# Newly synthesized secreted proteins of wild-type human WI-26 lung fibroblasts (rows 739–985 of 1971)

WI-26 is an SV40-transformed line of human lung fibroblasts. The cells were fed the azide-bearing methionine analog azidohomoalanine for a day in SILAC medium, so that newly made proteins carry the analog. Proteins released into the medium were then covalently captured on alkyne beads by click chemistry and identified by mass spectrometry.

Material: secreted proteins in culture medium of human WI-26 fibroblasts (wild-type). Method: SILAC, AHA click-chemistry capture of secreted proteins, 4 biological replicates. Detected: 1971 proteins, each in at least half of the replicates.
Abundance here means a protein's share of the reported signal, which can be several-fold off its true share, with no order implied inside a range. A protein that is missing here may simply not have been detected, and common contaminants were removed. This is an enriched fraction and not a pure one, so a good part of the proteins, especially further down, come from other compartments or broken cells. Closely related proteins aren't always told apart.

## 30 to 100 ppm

| gene | accession | protein | annotated in |
| --- | --- | --- | --- |
| AARS1 | P49588 | Alanine--tRNA ligase, cytoplasmic | cytoplasm and nucleus |
| ABI3BP | Q7Z7G0 | Target of Nesh-SH3 | secreted |
| ACBD3 | Q9H3P7 | Golgi resident protein GCP60 | Golgi and mitochondrion |
| ADD1 | P35611 | Alpha-adducin | cytoplasm and cytoskeleton |
| ADI1 | Q9BV57 | Acireductone dioxygenase | cytoplasm and nucleus |
| ADPRS | Q9NX46 | ADP-ribosylhydrolase ARH3 | nucleus and cytoplasm |
| AKR1A1 | P14550 | Aldo-keto reductase family 1 member A1 | cytoplasm and cytosol |
| AKR7A2 | O43488 | Aflatoxin B1 aldehyde reductase member 2 | mitochondrion and Golgi |
| ANLN | Q9NQW6 | Anillin | nucleus and cytoplasm |
| AP2A1 | O95782 | AP-2 complex subunit alpha-1 | cell membrane and membrane |
| AP2M1 | Q96CW1 | AP-2 complex subunit mu | cell membrane and membrane |
| ARHGAP1 | Q07960 | Rho GTPase-activating protein 1 | cytoplasm |
| ARHGAP29 | Q52LW3 | Rho GTPase-activating protein 29 |  |
| ATOX1 | O00244 | Copper transport protein ATOX1 |  |
| ATP5IF1 | Q9UII2 | ATPase inhibitor, mitochondrial | mitochondrion |
| ATP6AP1 | Q15904 | V-type proton ATPase subunit S1 | endoplasmic reticulum and cytoplasmic vesicle |
| ATP6AP2 | O75787 | Renin receptor | endoplasmic reticulum and lysosome |
| ATP6V1E1 | P11019 | V-type proton ATPase subunit E 1 | apical cell membrane and cytoplasmic vesicle |
| ATXN2 | Q99700 | Ataxin-2 | cytoplasm |
| B4GAT1 | O43505 | Beta-1,4-glucuronyltransferase 1 | Golgi |
| BANF1 | O75531 | Barrier-to-autointegration factor | nucleus and chromosome |
| BCAM | P50895 | Basal cell adhesion molecule | cell membrane |
| BCAP31 | P51572 | B-cell receptor-associated protein 31 | endoplasmic reticulum |
| BCHE | P06276 | Cholinesterase | secreted |
| BDNF | P23560 | Neurotrophic factor BDNF precursor form | secreted |
| BPNT1 | O95861 | 3'(2'),5'-bisphosphate nucleotidase 1 |  |
| BROX | Q5VW32 | BRO1 domain-containing protein BROX | nucleus |
| BTF3 | P20290 | Transcription factor BTF3 | cytoplasm and nucleus |
| BZW2 | Q9Y6E2 | eIF5-mimic protein 1 | cytoplasm |
| C1QBP | Q07021 | Complement component 1 Q subcomponent-binding protein, mitochondrial | mitochondrion and nucleus |
| CAPZA2 | P47755 | F-actin-capping protein subunit alpha-2 |  |
| CARS1 | P49589 | Cysteine--tRNA ligase, cytoplasmic | cytoplasm |
| CAST | P20810 | Calpastatin |  |
| CBR3 | O75828 | Carbonyl reductase [NADPH] 3 | cytoplasm |
| CBX5 | P45973 | Chromobox protein homolog 5 | nucleus and chromosome |
| CCDC50 | Q8IVM0 | Coiled-coil domain-containing protein 50 | cytoplasm |
| CCN1 | O00622 | CCN family member 1 | secreted |
| CD33 | P20138 | Myeloid cell surface antigen CD33 | cell membrane and peroxisome |
| CDKN2A | P42771 | Cyclin-dependent kinase inhibitor 2A | cytoplasm and nucleus |
| CHMP3 | Q9Y3E7 | Charged multivesicular body protein 3 | cytoplasm and cytosol |
| CLN5 | O75503 | Bis(monoacylglycero)phosphate synthase CLN5 | lysosome and membrane |
| COL7A1 | Q02388 | Collagen alpha-1(VII) chain | secreted and extracellular space |
| COPB2 | P35606 | Coatomer subunit beta' | cytoplasm and cytosol |
| COX16 | Q9P0S2 | Cytochrome c oxidase assembly protein COX16 homolog, mitochondrial | mitochondrion |
| COX5A | P20674 | Cytochrome c oxidase subunit 5A, mitochondrial | mitochondrion |
| CPE | P16870 | Carboxypeptidase E | cytoplasmic vesicle and secretory vesicle |
| CPPED1 | Q9BRF8 | Serine/threonine-protein phosphatase CPPED1 | cytoplasm |
| CRKL | P46109 | Crk-like protein |  |
| CRTAP | O75718 | Cartilage-associated protein | secreted and extracellular space |
| CS | O75390 | Citrate synthase, mitochondrial | mitochondrion |
| CSE1L | P55060 | Exportin-2 | cytoplasm and nucleus |
| CSTF1 | Q05048 | Cleavage stimulation factor subunit 1 | nucleus |
| CSTF3 | Q12996 | Cleavage stimulation factor subunit 3 | nucleus |
| CTBS | Q01459 | Di-N-acetylchitobiase | lysosome |
| CYRIB | Q2KJI3 | CYFIP-related Rac1 interactor B | membrane and mitochondrion |
| CZIB | Q9NWV4 | CXXC motif containing zinc binding protein |  |
| DCBLD2 | Q96PD2 | Discoidin, CUB and LCCL domain-containing protein 2 | membrane |
| DCTD | P32321 | Deoxycytidylate deaminase |  |
| DCUN1D1 | Q96GG9 | DCN1-like protein 1 | nucleus and cytoplasm |
| DDAH2 | O95865 | Putative hydrolase DDAH2 | cytoplasm and mitochondrion |
| DENR | O43583 | Density-regulated protein | cytoplasm |
| DSP | P15924 | Desmoplakin | cell junction and desmosome |
| DST | Q03001 | Dystonin | cytoplasm and cytoskeleton |
| DSTN | Q5E9D5 | Destrin |  |
| DTD1 | Q8TEA8 | D-aminoacyl-tRNA deacylase 1 | nucleus and cytoplasm |
| DYNC1I2 | Q13409 | Cytoplasmic dynein 1 intermediate chain 2 | cytoplasm and cytoskeleton |
| ECI1 | P42126 | Enoyl-CoA delta isomerase 1, mitochondrial | mitochondrion |
| EFNA5 | P52803 | Ephrin-A5 | cell membrane and membrane |
| EFNB1 | P98172 | Ephrin-B1 | cell membrane and membrane raft |
| EIF3C/EIF3CL | Q99613 | Eukaryotic translation initiation factor 3 subunit C | cytoplasm |
| EIF3E | P60228 | Eukaryotic translation initiation factor 3 subunit E | cytoplasm and nucleus |
| EIF3H | O15372 | Eukaryotic translation initiation factor 3 subunit H | cytoplasm |
| EIF3I | Q13347 | Eukaryotic translation initiation factor 3 subunit I | cytoplasm |
| EIF3J | O75822 | Eukaryotic translation initiation factor 3 subunit J | cytoplasm |
| EIF3L | Q9Y262 | Eukaryotic translation initiation factor 3 subunit L | cytoplasm |
| EIF5B | O60841 | Eukaryotic translation initiation factor 5B | cytoplasm |
| ELAVL1 | Q15717 | ELAV-like protein 1 | cytoplasm and nucleus |
| ENG | P17813 | Endoglin | cell membrane |
| ENO2 | P09104 | Gamma-enolase | cytoplasm and cell membrane |
| EPHB2 | P29323 | Ephrin type-B receptor 2 | cell membrane and cell projection |
| ERO1A | Q96HE7 | ERO1-like protein alpha | endoplasmic reticulum and Golgi |
| ESYT1 | Q9BSJ8 | Extended synaptotagmin-1 | endoplasmic reticulum and cell membrane |
| EWSR1 | Q01844 | RNA-binding protein EWS | nucleus and cytoplasm |
| EXT1 | Q16394 | Exostosin-1 | Golgi and endoplasmic reticulum |
| FAM50A | Q14320 | Protein FAM50A | nucleus |
| FBLN7 | Q53RD9 | Fibulin-7 | secreted and extracellular space |
| FGFRL1 | Q8N441 | Fibroblast growth factor receptor-like 1 | membrane |
| FLRT2 | O43155 | Leucine-rich repeat transmembrane protein FLRT2 | cell membrane and endoplasmic reticulum |
| GARS1 | P41250 | Glycine--tRNA ligase | cytoplasm and cell projection |
| GATD3 | P0DPI2 | Glutamine amidotransferase-like class 1 domain-containing protein 3, mitochondrial | mitochondrion |
| GGCT | O75223 | Gamma-glutamylcyclotransferase |  |
| GLA | P06280 | Alpha-galactosidase A | lysosome |
| GMPS | P49915 | GMP synthase [glutamine-hydrolyzing] | cytoplasm and cytosol |
| GNPTG | Q9UJJ9 | N-acetylglucosamine-1-phosphotransferase subunit gamma | secreted and Golgi |
| GPC6 | Q9Y625 | Glypican-6 | cell membrane and secreted |
| GSR | P00390 | Glutathione reductase, mitochondrial | mitochondrion and cytoplasm |
| GTF2F2 | P13984 | General transcription factor IIF subunit 2 | nucleus |
| GYG1 | P46976 | Glycogenin-1 | cytoplasm and nucleus |
| H3-3A/H3-5 | Q5E9F8 | Histone H3.3 | nucleus and chromosome |
| HAT1 | O14929 | Histone acetyltransferase type B catalytic subunit | nucleus and mitochondrion |
| HCFC1 | P51610 | Host cell factor 1 | cytoplasm and nucleus |
| HDLBP | Q00341 | Vigilin | cytoplasm and nucleus |
| HEBP2 | Q9Y5Z4 | Heme-binding protein 2 | cytoplasm and mitochondrion |
| HLA-B | P01889 | HLA class I histocompatibility antigen, B alpha chain | cell membrane and endoplasmic reticulum |
| HNRNPDL | O14979 | Heterogeneous nuclear ribonucleoprotein D-like | nucleus and cytoplasm |
| HNRNPF | P52597 | Heterogeneous nuclear ribonucleoprotein F | nucleus and nucleoplasm |
| HSBP1 | O75506 | Heat shock factor-binding protein 1 | nucleus |
| HSPBP1 | Q9NZL4 | Hsp70-binding protein 1 |  |
| HYPK | Q9NX55 | Huntingtin-interacting protein K | nucleus and cytoplasm |
| IDS | P22304 | Iduronate 2-sulfatase | lysosome |
| IL11 | P20809 | Interleukin-11 | secreted |
| IL6ST | P40189 | Interleukin-6 receptor subunit beta | cell membrane and secreted |
| IL7R | P16871 | Interleukin-7 receptor subunit alpha | cell membrane and secreted |
| JUP | Q8SPJ1 | Junction plakoglobin | cell junction and adherens junction |
| KIAA0319L | Q8IZA0 | Dyslexia-associated protein KIAA0319-like protein | cytoplasmic granule membrane and Golgi |
| KPNA1 | P52294 | Importin subunit alpha-5 | cytoplasm and nucleus |
| KPNA4 | O00629 | Importin subunit alpha-3 | cytoplasm and nucleus |
| LAMP1 | P11279 | Lysosome-associated membrane glycoprotein 1 | lysosome and endosome membrane |
| LARP1 | Q6PKG0 | La-related protein 1 | cytoplasm and cytoplasmic granule |
| LMAN1 | P49257 | Protein ERGIC-53 | endoplasmic reticulum and Golgi |
| LRRC59 | Q96AG4 | Leucine-rich repeat-containing protein 59 | microsome membrane and endoplasmic reticulum |
| LRRFIP1 | Q32MZ4 | Leucine-rich repeat flightless-interacting protein 1 | nucleus and cytoplasm |
| LTBP3 | Q9NS15 | Latent-transforming growth factor beta-binding protein 3 | secreted and extracellular space |
| LZIC | Q8WZA0 | Protein LZIC |  |
| MACF1 | Q9UPN3 | Microtubule-actin cross-linking factor 1, isoforms 1/2/3/4/5 | cytoplasm and cytoskeleton |
| MAN2B2 | Q9Y2E5 | Epididymis-specific alpha-mannosidase | secreted |
| MCM3 | P25205 | DNA replication licensing factor MCM3 | nucleus and chromosome |
| MTAP | Q13126 | S-methyl-5'-thioadenosine phosphorylase | cytoplasm and nucleus |
| MVP | Q14764 | Major vault protein | cytoplasm and nucleus |
| MYLK | Q15746 | Myosin light chain kinase, smooth muscle | cytoplasm and cell projection |
| NEDD8 | P61282 | Ubiquitin-like protein NEDD8 | nucleus |
| NONO | Q15233 | Non-POU domain-containing octamer-binding protein | nucleus and nucleolus |
| NRBP1 | Q9UHY1 | Nuclear receptor-binding protein | cytoplasm and cell cortex |
| NRP2 | O60462 | Neuropilin-2 | membrane and secreted |
| NT5C2 | P49902 | Cytosolic purine 5'-nucleotidase | cytoplasm and cytosol |
| NT5E | P21589 | 5'-nucleotidase | cell membrane |
| NUDCD3 | Q8IVD9 | NudC domain-containing protein 3 |  |
| NUDT21 | O43809 | Cleavage and polyadenylation specificity factor subunit 5 | nucleus and cytoplasm |
| OLFML3 | Q9NRN5 | Olfactomedin-like protein 3 | secreted |
| OSMR | Q99650 | Oncostatin-M-specific receptor subunit beta | membrane |
| P4HA1 | P13674 | Prolyl 4-hydroxylase subunit alpha-1 | endoplasmic reticulum |
| PABPN1 | Q86U42 | Polyadenylate-binding protein 2 | nucleus and cytoplasm |
| PALM2AKAP2 | Q9Y2D5 | PALM2-AKAP2 fusion protein | apical cell membrane |
| PAMR1 | Q6UXH9 | Inactive serine protease PAMR1 | secreted |
| PAPOLA | P51003 | Poly(A) polymerase alpha | cytoplasm and nucleus |
| PBDC1 | Q9BVG4 | Protein PBDC1 |  |
| PCDH10 | Q9P2E7 | Protocadherin-10 | cell membrane |
| PCDHGC3 | Q9UN70 | Protocadherin gamma-C3 | cell membrane |
| PCOLCE2 | Q9UKZ9 | Procollagen C-endopeptidase enhancer 2 | secreted |
| PDGFC | Q9NRA1 | Platelet-derived growth factor C | cytoplasm and cytosol |
| PDLIM7 | Q9NR12 | PDZ and LIM domain protein 7 | cytoplasm and cytoskeleton |
| PEPD | P12955 | Xaa-Pro dipeptidase |  |
| PFDN4 | Q9NQP4 | Prefoldin subunit 4 | nucleus and cytoplasm |
| PFDN6 | Q17Q89 | Prefoldin subunit 6 |  |
| PFN2 | Q09430 | Profilin-2 | cytoplasm and cytoskeleton |
| PGLS | O95336 | 6-phosphogluconolactonase | cytoplasm |
| PGM2 | Q96G03 | Phosphopentomutase | cytoplasm and cytosol |
| PIN1 | Q13526 | Peptidyl-prolyl cis-trans isomerase NIMA-interacting 1 | nucleus and cytoplasm |
| PITPNA | Q00169 | Phosphatidylinositol transfer protein alpha isoform | cytoplasm and nucleus |
| PLD3 | Q8IV08 | 5'-3' exonuclease PLD3 | endoplasmic reticulum and lysosome |
| PNP | P00491 | Purine nucleoside phosphorylase | cytoplasm |
| POLR2D | O15514 | DNA-directed RNA polymerase II subunit RPB4 | nucleus |
| PPA2 | Q9H2U2 | Inorganic pyrophosphatase 2, mitochondrial | mitochondrion |
| PPIH | O43447 | Peptidyl-prolyl cis-trans isomerase H | nucleus and cytoplasm |
| PPP1R10 | Q96QC0 | Serine/threonine-protein phosphatase 1 regulatory subunit 10 | nucleus and chromosome |
| PPP1R7 | Q15435 | Protein phosphatase 1 regulatory subunit 7 | nucleus |
| PPP2CA/PPP2CB | P67774 | Serine/threonine-protein phosphatase 2A catalytic subunit alpha isoform | cytoplasm and nucleus |
| PPP3CA/PPP3CB | Q08209 | Protein phosphatase 3 catalytic subunit alpha | cytoplasm and cell membrane |
| PRPF19 | Q9UMS4 | Pre-mRNA-processing factor 19 | nucleus and nucleoplasm |
| PRRC2C | Q9Y520 | Protein PRRC2C | cytoplasm and stress granule |
| PSG1 | P11464 | Pregnancy-specific beta-1-glycoprotein 1 | secreted |
| PSMA2 | Q3T0Y5 | Proteasome subunit alpha type-2 | cytoplasm and nucleus |
| PSMA4 | Q3ZCK9 | Proteasome subunit alpha type-4 | cytoplasm and nucleus |
| PSMA7 | O14818 | Proteasome subunit alpha type-7 | cytoplasm and nucleus |
| PSMB3 | P33672 | Proteasome subunit beta type-3 | cytoplasm and nucleus |
| PSMB7 | Q99436 | Proteasome subunit beta type-7 | cytoplasm and nucleus |
| PSMD10 | O75832 | 26S proteasome non-ATPase regulatory subunit 10 | cytoplasm and nucleus |
| PSMD5 | Q16401 | 26S proteasome non-ATPase regulatory subunit 5 |  |
| PSME3 | P61289 | Proteasome activator complex subunit 3 | nucleus and cytoplasm |
| PSPC1 | Q8WXF1 | Paraspeckle component 1 | nucleus and nucleolus |
| PSPH | P78330 | Phosphoserine phosphatase | cytoplasm and cytosol |
| PTPRJ | Q12913 | Receptor-type tyrosine-protein phosphatase eta | cell membrane and cell projection |
| PXN | P49023 | Paxillin | cytoplasm and cytoskeleton |
| RAB14 | P61106 | Ras-related protein Rab-14 | recycling endosome and early endosome membrane |
| RAB2A | P61019 | Ras-related protein Rab-2A | endoplasmic reticulum and melanosome |
| RAB5C | P51148 | Ras-related protein Rab-5C | cell membrane and early endosome membrane |
| RAP1GDS1 | P52306 | Rap1 GTPase-GDP dissociation stimulator 1 | cytoplasm and cytosol |
| RPA1 | P27694 | Replication protein A 70 kDa DNA-binding subunit | nucleus and pml body |
| RPLP0/RPLP0P6 | P05388 | Large ribosomal subunit protein uL10 | nucleus and cytoplasm |
| RPLP1 | Q56K14 | Large ribosomal subunit protein P1 |  |
| RTN4 | Q9NQC3 | Reticulon-4 | endoplasmic reticulum and cell membrane |
| RUVBL2 | Q9Y230 | RuvB-like 2 | nucleus and nucleoplasm |
| S100A13 | Q99584 | Protein S100-A13 | cytoplasm and secreted |
| SARNP | P82979 | SAP domain-containing ribonucleoprotein | nucleus |
| SEC31A | O94979 | Protein transport protein Sec31A | cytoplasm and cytoplasmic vesicle |
| SEMA3A | Q14563 | Semaphorin-3A | secreted |
| SEMA4B | Q9NPR2 | Semaphorin-4B | membrane |
| SEPHS1 | P49903 | Selenide, water dikinase 1 | cell membrane and nucleus |
| SERF2 | P84101 | Small EDRK-rich factor 2 |  |
| SERPINB1 | P30740 | Leukocyte elastase inhibitor | secreted and cytoplasm |
| SF3A2 | Q15428 | Splicing factor 3A subunit 2 | nucleus |
| SH3BGRL | O75368 | Adapter SH3BGRL | cytoplasm and cytosol |
| SLK | Q9H2G2 | STE20-like serine/threonine-protein kinase | cytoplasm |
| SMAP | O00193 | Small acidic protein |  |
| SMNDC1 | O75940 | Survival of motor neuron-related-splicing factor 30 | nucleus and cajal body |
| SMPD1 | P17405 | Sphingomyelin phosphodiesterase | lysosome and lipid droplet |
| SMS | P52788 | Spermine synthase |  |
| SNRPC | P09234 | U1 small nuclear ribonucleoprotein C | nucleus |
| SRGN | P10124 | Serglycin | cytoplasmic granule and cytolytic granule |
| SRI | P30626 | Sorcin | cytoplasm and sarcoplasmic reticulum membrane |
| SRP9 | P49458 | Signal recognition particle 9 kDa protein | cytoplasm |
| STAM | Q92783 | Signal transducing adapter molecule 1 | cytoplasm and early endosome membrane |
| STAU1 | O95793 | Double-stranded RNA-binding protein Staufen homolog 1 | cytoplasm and rough endoplasmic reticulum |
| STX7 | O15400 | Syntaxin-7 | early endosome membrane |
| SYNE1 | Q8NF91 | Nesprin-1 | nucleus and cytoplasm |
| TACC1 | O75410 | Transforming acidic coiled-coil-containing protein 1 | cytoplasm and nucleus |
| TACC3 | Q9Y6A5 | Transforming acidic coiled-coil-containing protein 3 | cytoplasm and cytoskeleton |
| TARS1 | P26639 | Threonine--tRNA ligase 1, cytoplasmic | cytoplasm |
| TAX1BP3 | O14907 | Tax1-binding protein 3 | cytoplasm and nucleus |
| TCEAL3/TCEAL6/TCEAL5 | Q969E4 | Transcription elongation factor A protein-like 3 | nucleus |
| THBS2 | P35442 | Thrombospondin-2 |  |
| THOP1 | P52888 | Thimet oligopeptidase | cytoplasm |
| TMOD3 | Q9NYL9 | Tropomodulin-3 | cytoplasm and cytoskeleton |
| TNPO1 | Q92973 | Transportin-1 | cytoplasm and nucleus |
| TRAP1 | Q12931 | Heat shock protein 75 kDa, mitochondrial | mitochondrion |
| TRIM28 | Q13263 | Transcription intermediary factor 1-beta | nucleus |
| TUBB5 | Q2KJD0 | Tubulin beta-5 chain | cytoplasm and cytoskeleton |
| TXLNA | P40222 | Alpha-taxilin |  |
| TXNDC15 | Q96J42 | Thioredoxin domain-containing protein 15 | cell projection and cilium membrane |
| TXNL1 | O43396 | Thioredoxin-like protein 1 | cytoplasm and nucleus |
| UBE2A | P49459 | Ubiquitin-conjugating enzyme E2 A | late endosome and lysosome |
| UBE2C | O00762 | Ubiquitin-conjugating enzyme E2 C |  |
| UBQLN1 | Q9UMX0 | Ubiquilin-1 | cytoplasm and nucleus |
| UBXN1 | Q04323 | UBX domain-containing protein 1 | cytoplasm |
| UFC1 | Q5E953 | Ubiquitin-fold modifier-conjugating enzyme 1 |  |
| UFD1 | Q92890 | Ubiquitin recognition factor in ER-associated degradation protein 1 | nucleus and cytoplasm |
| UFM1 | Q2KJG2 | Ubiquitin-fold modifier 1 | nucleus and cytoplasm |
| USO1 | O60763 | General vesicular transport factor p115 | cytoplasm and cytosol |
| USP14 | P54578 | Ubiquitin carboxyl-terminal hydrolase 14 | cytoplasm and cell membrane |
| USP5 | P45974 | Ubiquitin carboxyl-terminal hydrolase 5 | cytoplasm and stress granule |
| VASP | P50552 | Vasodilator-stimulated phosphoprotein | cytoplasm and cytoskeleton |
| VBP1 | P61758 | Prefoldin subunit 3 | cytoplasm and nucleus |
| VEGFA | P15692 | Vascular endothelial growth factor A, long form | cytoplasm and nucleus |
| WBP2 | Q969T9 | WW domain-binding protein 2 | cytoplasm and nucleus |
| XRCC5 | P13010 | X-ray repair cross-complementing protein 5 | nucleus and nucleolus |
| YAP1 | P46937 | Transcriptional coactivator YAP1 | cytoplasm and nucleus |
| ZNF622 | Q969S3 | Cytoplasmic 60S subunit biogenesis factor ZNF622 | cytoplasm and nucleus |